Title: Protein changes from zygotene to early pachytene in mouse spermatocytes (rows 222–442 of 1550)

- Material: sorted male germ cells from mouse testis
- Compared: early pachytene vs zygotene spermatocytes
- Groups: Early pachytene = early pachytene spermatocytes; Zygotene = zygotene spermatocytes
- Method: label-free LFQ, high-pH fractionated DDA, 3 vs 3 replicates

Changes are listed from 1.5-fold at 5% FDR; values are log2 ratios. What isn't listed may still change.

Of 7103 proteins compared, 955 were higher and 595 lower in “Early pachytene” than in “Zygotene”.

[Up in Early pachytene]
Gene,Protein name,Log2 ratio,Same direction in,q
Rsph3a/Rsph3b,Radial spoke head protein 3 homolog A,+2.2,3/3,0.03
Dgcr8,Microprocessor complex subunit DGCR8,+2.2,3/3,0.003
Akap4,A-kinase anchor protein 4,+2.2,3/3,0.0002
Chd8,Chromodomain-helicase-DNA-binding protein 8,+2.2,3/3,0.001
Pfkfb4,"6-phosphofructo-2-kinase/fructose-2,6-bisphosphatase 4",+2.1,3/3,0.02
Ctsc,Dipeptidyl peptidase 1,+2.1,3/3,0.0002
Drc3,Dynein regulatory complex subunit 3,+2.1,3/3,0.002
Mier3,Mesoderm induction early response protein 3,+2.1,3/3,3e-05
Znf771,Zinc finger protein 771,+2.1,3/3,5e-05
Katnip,Katanin-interacting protein,+2.1,3/3,0.005
Shroom4,Protein Shroom4,+2.1,3/3,0.02
Actr6,Actin-related protein 6,+2.1,3/3,0.002
Meikin,Meiosis-specific kinetochore protein,+2.1,3/3,5e-05
Rab11fip5,Rab11 family-interacting protein 5,+2.1,3/3,6e-05
Ptprz1,Receptor-type tyrosine-protein phosphatase zeta,+2.1,3/3,0.001
Ift43,Intraflagellar transport protein 43 homolog,+2.1,3/3,0.007
Fbxo4,F-box only protein 4,+2.1,3/3,0.009
Cfap57,Cilia- and flagella-associated protein 57,+2.1,3/3,0.0002
Adad2,Adenosine deaminase domain-containing protein 2,+2.1,3/3,0.008
Usp54,Ubiquitin carboxyl-terminal hydrolase 54,+2.0,3/3,8e-05
Dlec1,Deleted in lung and esophageal cancer protein 1 homolog,+2.0,3/3,0.008
Tktl2,Transketolase-like protein 2,+2.0,3/3,2e-06
Kif20a,Kinesin-like protein KIF20A,+2.0,3/3,2e-05
Psma8,Proteasome subunit alpha type-8,+2.0,3/3,1e-05
Ncor2,Nuclear receptor corepressor 2,+2.0,3/3,0.001
Dync2li1,Cytoplasmic dynein 2 light intermediate chain 1,+2.0,3/3,7e-06
Pdcl2,Phosducin-like protein 2,+2.0,3/3,0.001
Soat1,Sterol O-acyltransferase 1,+2.0,3/3,0.0001
Gapdhs,"Glyceraldehyde-3-phosphate dehydrogenase, testis-specific",+2.0,3/3,0.0007
Nmes1,Normal mucosa of esophagus-specific gene 1 protein,+2.0,3/3,1e-05
Dcaf5,DDB1- and CUL4-associated factor 5,+2.0,3/3,0.01
Rnf123,E3 ubiquitin-protein ligase RNF123,+2.0,3/3,0.02
Pwwp3a,PWWP domain-containing DNA repair factor 3A,+1.9,3/3,7e-06
Mpzl1,Myelin protein zero-like protein 1,+1.9,3/3,0.002
Cul9,Cullin-9,+1.9,3/3,3e-05
Selenot,Thioredoxin reductase-like selenoprotein T,+1.9,3/3,7e-05
Adam2,Disintegrin and metalloproteinase domain-containing protein 2,+1.9,3/3,9e-05
Map1lc3b,Microtubule-associated protein 1 light chain 3 beta,+1.9,3/3,0.0009
Armc9,LisH domain-containing protein ARMC9,+1.9,3/3,0.002
F11r,Junctional adhesion molecule A,+1.9,3/3,0.03
Pcgf6,Polycomb group RING finger protein 6,+1.9,3/3,0.002
Sppl3,Signal peptide peptidase-like 3,+1.9,3/3,0.0002
Orc5,Origin recognition complex subunit 5,+1.9,3/3,0.002
Pex11g,Peroxisomal membrane protein 11C,+1.9,3/3,0.0005
Ddx5,Probable ATP-dependent RNA helicase DDX5,+1.9,3/3,2e-06
Rnf168,E3 ubiquitin-protein ligase RNF168,+1.8,3/3,0.02
Renbp,N-acylglucosamine 2-epimerase,+1.8,3/3,0.0004
Pnma1,Paraneoplastic antigen Ma1 homolog,+1.8,3/3,0.02
Abl1,Tyrosine-protein kinase ABL1,+1.8,3/3,0.007
Plk1,Serine/threonine-protein kinase PLK1,+1.8,3/3,0.0006
Pdha2,"Pyruvate dehydrogenase E1 component subunit alpha, testis-specific form, mitochondrial",+1.8,3/3,3e-06
Mmachc,Cyanocobalamin reductase / alkylcobalamin dealkylase,+1.8,3/3,0.0006
Agpat3,1-acyl-sn-glycerol-3-phosphate acyltransferase gamma,+1.8,3/3,0.0008
Hjurp,Holliday junction recognition protein,+1.8,3/3,0.001
Khdrbs3,"KH domain-containing, RNA-binding, signal transduction-associated protein 3",+1.8,3/3,0.0006
Piwil1,Piwi-like protein 1,+1.8,3/3,4e-06
Rnf25,E3 ubiquitin-protein ligase RNF25,+1.8,3/3,0.0004
Katnal2,Katanin p60 ATPase-containing subunit A-like 2,+1.8,3/3,0.0002
Fxn,"Frataxin, mitochondrial",+1.8,3/3,0.002
Arl2bp,ADP-ribosylation factor-like protein 2-binding protein,+1.8,3/3,0.005
Tchp,Trichoplein keratin filament-binding protein,+1.8,3/3,0.0004
Sik3,Serine/threonine-protein kinase SIK3,+1.8,3/3,0.003
Tmem67,Meckelin,+1.8,3/3,5e-05
Sohlh2,Spermatogenesis- and oogenesis-specific basic helix-loop-helix-containing protein 2,+1.8,3/3,0.001
Dnajb9,DnaJ homolog subfamily B member 9,+1.8,3/3,8e-05
Poll,DNA polymerase lambda,+1.8,3/3,0.006
Ppm1d,Protein phosphatase 1D,+1.8,3/3,0.001
Rnf6,E3 ubiquitin-protein ligase RNF6,+1.8,3/3,0.001
Phf1,PHD finger protein 1,+1.8,3/3,7e-05
Sh3gl3,Endophilin-A3,+1.8,3/3,0.006
Ift57,Intraflagellar transport protein 57 homolog,+1.7,3/3,3e-05
Tpx2,Targeting protein for Xklp2,+1.7,3/3,1e-05
Gabarapl2,Gamma-aminobutyric acid receptor-associated protein-like 2,+1.7,3/3,0.0001
Brcc3dc,Lys-63-specific deubiquitinase BRCC36-like,+1.7,3/3,0.0004
Efhc1,EF-hand domain-containing protein 1,+1.7,3/3,0.005
Pcca,"Propionyl-CoA carboxylase alpha chain, mitochondrial",+1.7,3/3,0.0002
Ikbip,Inhibitor of nuclear factor kappa-B kinase-interacting protein,+1.7,3/3,3e-05
St13,Hsc70-interacting protein,+1.7,3/3,2e-06
Slirp,"SRA stem-loop-interacting RNA-binding protein, mitochondrial",+1.7,3/3,0.004
Zfp36l2,mRNA decay activator protein ZFP36L2,+1.7,3/3,0.02
Setx,Probable helicase senataxin,+1.7,3/3,2e-06
Znf787,Zinc finger protein 787,+1.7,3/3,0.01
Lrrc41,Leucine-rich repeat-containing protein 41,+1.7,3/3,7e-05
Tcp11,T-complex protein 11,+1.7,3/3,0.002
Piwil2,Piwi-like protein 2,+1.7,3/3,2e-06
Alas1,"5-aminolevulinate synthase, non-specific, mitochondrial",+1.7,3/3,0.008
Maz,Myc-associated zinc finger protein,+1.7,3/3,2e-05
Pgk2,Phosphoglycerate kinase 2,+1.7,3/3,0.0001
Galnt1,Polypeptide N-acetylgalactosaminyltransferase 1,+1.7,3/3,0.002
Znf319,Zinc finger protein 319,+1.7,3/3,0.006
Sdr39u1,Epimerase family protein SDR39U1,+1.7,3/3,7e-05
Nherf1,Na(+)/H(+) exchange regulatory cofactor NHE-RF1,+1.6,3/3,0.0002
Trim13,E3 ubiquitin-protein ligase TRIM13,+1.6,3/3,0.001
Ttc8,Tetratricopeptide repeat protein 8,+1.6,3/3,0.003
Ift88,Intraflagellar transport protein 88 homolog,+1.6,3/3,0.003
Nnt,"NAD(P) transhydrogenase, mitochondrial",+1.6,3/3,0.006
Tdrd12,Putative ATP-dependent RNA helicase TDRD12,+1.6,3/3,2e-05
Nr2c1,Nuclear receptor subfamily 2 group C member 1,+1.6,3/3,0.003
Pomgnt1,"Protein O-linked-mannose beta-1,2-N-acetylglucosaminyltransferase 1",+1.6,3/3,0.003
Dnajb3,DnaJ homolog subfamily B member 3,+1.6,3/3,0.001
Frzb,Secreted frizzled-related protein 3,+1.6,3/3,0.0009
Cyct,"Cytochrome c, testis-specific",+1.6,3/3,5e-06
Plekhm2,Pleckstrin homology domain-containing family M member 2,+1.6,3/3,0.003
H2ab1,Histone H2A-Bbd type 1,+1.6,3/3,0.0002
Topaz1,Protein TOPAZ1,+1.6,3/3,2e-05
Pnp,Purine nucleoside phosphorylase,+1.6,3/3,6e-05
Cks2,Cyclin-dependent kinases regulatory subunit 2,+1.6,3/3,3e-05
Gla,Alpha-galactosidase A,+1.6,3/3,0.03
Tead1,Transcriptional enhancer factor TEF-1,+1.6,2/2,0.01
Rangrf,Ran guanine nucleotide release factor,+1.6,3/3,6e-05

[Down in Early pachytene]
Gene name,Name,Log2 ratio,Same direction in,q
Rfx8,DNA-binding protein RFX8,-1.6,3/3,0.01
Cdc42bpa,Serine/threonine-protein kinase MRCK alpha,-1.6,3/3,0.0002
Phka2,"Phosphorylase b kinase regulatory subunit alpha, liver isoform",-1.6,3/3,0.005
Fam83g,Protein FAM83G,-1.6,3/3,0.002
Kmt5c,Histone-lysine N-methyltransferase KMT5C,-1.6,3/3,0.0009
Elavl4,ELAV-like protein 4,-1.5,3/3,0.02
Pak1,Serine/threonine-protein kinase PAK 1,-1.5,3/3,0.002
Sh3kbp1,SH3 domain-containing kinase-binding protein 1,-1.5,3/3,0.005
Wbp2nl,Postacrosomal sheath WW domain-binding protein,-1.5,3/3,0.0003
Tspyl5,Testis-specific Y-encoded-like protein 5,-1.5,3/3,0.02
Ltv1,Protein LTV1 homolog,-1.5,3/3,0.0002
Mbip,MAP3K12-binding inhibitory protein 1,-1.5,3/3,0.0007
Sh3bp1,SH3 domain-binding protein 1,-1.5,3/3,0.05
Ncoa1,Nuclear receptor coactivator 1,-1.5,3/3,0.0005
Q99KU6,Bombesin receptor-activated protein C6orf89 homolog,-1.5,3/3,0.005
Icam1,Intercellular adhesion molecule 1,-1.5,3/3,0.0009
Mthfd2,"Bifunctional methylenetetrahydrofolate dehydrogenase/cyclohydrolase, mitochondrial",-1.5,3/3,0.0002
Rfx4,Transcription factor RFX4,-1.5,3/3,0.001
Zmym3,Zinc finger MYM-type protein 3,-1.5,3/3,0.0009
Trim44,Tripartite motif-containing protein 44,-1.5,3/3,0.002
Zzz3,ZZ-type zinc finger-containing protein 3,-1.5,3/3,0.006
Clcn3,H(+)/Cl(-) exchange transporter 3,-1.5,3/3,0.002
Dpf1,Zinc finger protein neuro-d4,-1.5,3/3,0.004
Sun2,SUN domain-containing protein 2,-1.5,3/3,8e-05
Rragc,Ras-related GTP-binding protein C,-1.4,3/3,0.007
Araf,Serine/threonine-protein kinase A-Raf,-1.4,3/3,0.05
Kdm1b,Lysine-specific histone demethylase 1B,-1.4,3/3,0.0003
Zfyve21,Zinc finger FYVE domain-containing protein 21,-1.4,3/3,0.001
Samd1,Sterile alpha motif domain-containing protein 1,-1.4,2/2,0.005
Pms2,Mismatch repair endonuclease PMS2,-1.4,3/3,0.007
Plekha1,Pleckstrin homology domain-containing family A member 1,-1.4,3/3,0.0005
Mrps24,Small ribosomal subunit protein uS3m,-1.4,3/3,0.01
Q9D454,Uncharacterized protein CXorf49 homolog,-1.4,3/3,0.008
Arhgap10,Rho GTPase-activating protein 10,-1.4,3/3,6e-05
Akap13,A-kinase anchor protein 13,-1.4,3/3,0.0007
Nfkb1,Nuclear factor NF-kappa-B p105 subunit,-1.4,3/3,0.002
Atp9b,Probable phospholipid-transporting ATPase IIB,-1.4,3/3,0.02
Slc25a25,Mitochondrial adenyl nucleotide antiporter SLC25A25,-1.4,3/3,0.0003
Fbxo47,F-box only protein 47,-1.4,3/3,0.0008
Kmt2c,Histone-lysine N-methyltransferase 2C,-1.3,3/3,0.004
Frs2,Fibroblast growth factor receptor substrate 2,-1.3,3/3,0.006
Taf9b,Transcription initiation factor TFIID subunit 9B,-1.3,3/3,0.0002
Jade3,Protein Jade-3,-1.3,3/3,0.0003
Tdp2,Tyrosyl-DNA phosphodiesterase 2,-1.3,3/3,0.006
Arvcf,Splicing regulator ARVCF,-1.3,3/3,0.0005
Dock5,Dedicator of cytokinesis protein 5,-1.3,3/3,0.001
Nsun5,28S rRNA (cytosine-C(5))-methyltransferase,-1.3,3/3,0.001
Noc3l,Nucleolar complex protein 3 homolog,-1.3,3/3,0.003
H3c2/H3c1,Histone H3.2,-1.3,3/3,0.007
Adar,Double-stranded RNA-specific adenosine deaminase,-1.3,3/3,0.02
Fmnl2,Formin-like protein 2,-1.3,3/3,0.003
Rasa2,Ras GTPase-activating protein 2,-1.3,3/3,0.002
Capn7,Calpain-7,-1.3,3/3,0.002
Spo11,Meiotic recombination protein SPO11,-1.3,3/3,0.002
Hdac5,Histone deacetylase 5,-1.3,3/3,0.01
Fgd6,"FYVE, RhoGEF and PH domain-containing protein 6",-1.3,3/3,0.0001
Pkn2,Serine/threonine-protein kinase N2,-1.3,3/3,0.0001
Atp5f1e,"ATP synthase F(1) complex subunit epsilon, mitochondrial",-1.3,3/3,0.004
Nagpa,N-acetylglucosamine-1-phosphodiester alpha-N-acetylglucosaminidase,-1.3,3/3,0.0007
Syn2,Synapsin-2,-1.3,3/3,0.006
Epb41,Protein 4.1,-1.3,3/3,0.003
Tcn2,Transcobalamin-2,-1.3,2/2,0.003
Gnl3l,Guanine nucleotide-binding protein-like 3-like protein,-1.3,3/3,0.002
Brip1,Fanconi anemia group J protein homolog,-1.3,3/3,0.01
Mri1,Methylthioribose-1-phosphate isomerase,-1.3,3/3,0.006
Dock9,Dedicator of cytokinesis protein 9,-1.3,3/3,0.01
Swt1,Transcriptional protein SWT1,-1.3,3/3,0.009
Mta3,Metastasis-associated protein MTA3,-1.3,3/3,0.001
Ephb4,Ephrin type-B receptor 4,-1.3,3/3,0.005
Hmbox1,Homeobox-containing protein 1,-1.3,3/3,0.001
Sipa1l3,Signal-induced proliferation-associated 1-like protein 3,-1.3,3/3,0.003
Tfcp2l1,Transcription factor CP2-like protein 1,-1.2,3/3,0.01
Commd5,COMM domain-containing protein 5,-1.2,3/3,0.001
Syt7,Synaptotagmin-7,-1.2,2/2,0.03
Mpp7,MAGUK p55 subfamily member 7,-1.2,3/3,0.002
Pole,DNA polymerase epsilon catalytic subunit A,-1.2,3/3,6e-05
Npat,Protein NPAT,-1.2,3/3,0.02
Panx1,Pannexin-1,-1.2,3/3,0.007
Prim1,DNA primase small subunit,-1.2,3/3,0.0003
Cnnm2,Metal transporter CNNM2,-1.2,3/3,0.03
Top6bl,Type 2 DNA topoisomerase 6 subunit B-like,-1.2,3/3,0.002
Mbnl3,Muscleblind-like protein 3,-1.2,3/3,0.001
Cyth1,Cytohesin-1,-1.2,3/3,0.004
Ddb2,DNA damage-binding protein 2,-1.2,3/3,1e-05
Nptx2,Neuronal pentraxin-2,-1.2,3/3,0.0002
Zcrb1,Zinc finger CCHC-type and RNA-binding motif-containing protein 1,-1.2,3/3,0.001
Atf7,Cyclic AMP-dependent transcription factor ATF-7,-1.2,3/3,0.006
Cdc45,Cell division control protein 45 homolog,-1.2,3/3,7e-05
Sgk3,Serine/threonine-protein kinase Sgk3,-1.2,3/3,0.04
Mbd2,Methyl-CpG-binding domain protein 2,-1.2,3/3,0.01
Fam50a,Protein FAM50A,-1.2,3/3,0.0004
Mapk14,Mitogen-activated protein kinase 14,-1.2,3/3,0.001
Ppp1r1b,Protein phosphatase 1 regulatory subunit 1B,-1.2,3/3,0.005
Nxt2,NTF2-related export protein 2,-1.2,3/3,0.0005
Ap3s2,AP-3 complex subunit sigma-2,-1.2,3/3,0.0004
Abca2,ATP-binding cassette sub-family A member 2,-1.2,3/3,0.0005
Pola2,DNA polymerase alpha subunit B,-1.2,3/3,0.0007
Rpl37a,Large ribosomal subunit protein eL43,-1.2,3/3,0.04
Pole2,DNA polymerase epsilon subunit 2,-1.2,3/3,0.006
Pxdn,Peroxidasin homolog,-1.2,3/3,0.04
Cetn2,Centrin-2,-1.2,3/3,0.0002
Map2k1,Dual specificity mitogen-activated protein kinase kinase 1,-1.2,3/3,0.0003
Kiaa0513,Uncharacterized protein KIAA0513,-1.2,3/3,0.001
Tesk1,Dual specificity testis-specific protein kinase 1,-1.1,2/2,0.04
Cst13,Cystatin-13,-1.1,3/3,0.01
Spire1,Protein spire homolog 1,-1.1,3/3,0.02
Kif3c,Kinesin-like protein KIF3C,-1.1,3/3,0.0002
Kctd9,BTB/POZ domain-containing protein KCTD9,-1.1,3/3,0.001
Ppan,Suppressor of SWI4 1 homolog,-1.1,3/3,0.003
Cercam,Inactive glycosyltransferase 25 family member 3,-1.1,3/3,0.003
Mast2,Microtubule-associated serine/threonine-protein kinase 2,-1.1,3/3,0.0005